**Proteins co-purifying with FLAG-tagged wild-type CLPP versus empty vector in Clpp-knockout mouse embryonic fibroblasts**

CLPP is the peptidase subunit of the mitochondrial ClpXP protease. Its partner CLPX unfolds substrate proteins and feeds them into the CLPP chamber for degradation. Mouse embryonic fibroblasts lacking endogenous Clpp were transfected with FLAG-tagged wild-type CLPP or with an empty vector. Anti-FLAG pull-downs were compared to find proteins that bind the active protease.

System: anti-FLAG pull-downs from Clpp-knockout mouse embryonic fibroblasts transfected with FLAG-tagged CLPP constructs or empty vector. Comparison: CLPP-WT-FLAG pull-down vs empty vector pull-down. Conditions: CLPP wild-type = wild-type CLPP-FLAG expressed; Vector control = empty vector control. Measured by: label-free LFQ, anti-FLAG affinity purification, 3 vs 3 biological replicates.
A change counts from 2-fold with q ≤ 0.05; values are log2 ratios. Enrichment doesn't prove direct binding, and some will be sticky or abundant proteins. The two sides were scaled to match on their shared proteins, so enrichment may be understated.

Of 536 proteins compared, 6 were enriched.

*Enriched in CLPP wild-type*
{"Gene name": "Poldip2", "Protein": "Polymerase delta-interacting protein 2", "Log2 fold change": "+3.5"}
{"Gene name": "C1qbp", "Protein": "Complement component 1 Q subcomponent-binding protein, mitochondrial", "Log2 fold change": "+2.0"}

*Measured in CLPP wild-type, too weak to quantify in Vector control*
{"Symbol": "Clpp", "Name": "ATP-dependent Clp protease proteolytic subunit, mitochondrial", "Replicates detected": "3/3"}
{"Symbol": "Clpx", "Name": "ATP-dependent clpX-like chaperone, mitochondrial", "Replicates detected": "3/3"}
{"Symbol": "Chchd2", "Name": "Coiled-coil-helix-coiled-coil-helix domain-containing protein 2", "Replicates detected": "3/3"}
{"Symbol": "Atp5pd", "Name": "ATP synthase peripheral stalk subunit d, mitochondrial", "Replicates detected": "3/3"}

The bait CLPP and its ATPase partner CLPX are recovered only with the tagged construct, as expected for an intact ClpXP complex. Among proteins also detected with the empty vector, POLDIP2 and C1QBP, both mitochondrial matrix proteins, are the most strongly enriched. Because active CLPP degrades what it binds, substrates may be captured only weakly in this comparison.